Title: 10-Formyldihydrofolic acid

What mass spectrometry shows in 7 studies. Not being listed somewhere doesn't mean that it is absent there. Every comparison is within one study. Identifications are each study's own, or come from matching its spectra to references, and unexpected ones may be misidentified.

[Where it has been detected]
liver (Mus musculus)  2 studies
red blood cells (Homo sapiens)  1 study
spleen and lymph node CD8+ T cells (Mus musculus)  1 study
kidney (Mus musculus)  1 study
spleen (Mus musculus)  1 study
cultured cells (Trypanosoma brucei brucei)  1 study
feces (microbial community with Mus musculus)  1 study

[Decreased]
8 Gy irradiation vs not irradiated, both after saline infusion [stool of mice]: 2.1× (n=4)
10 Gy irradiation vs not irradiated, both after iron dextran infusion [stool of mice]: 2.1× (n=4)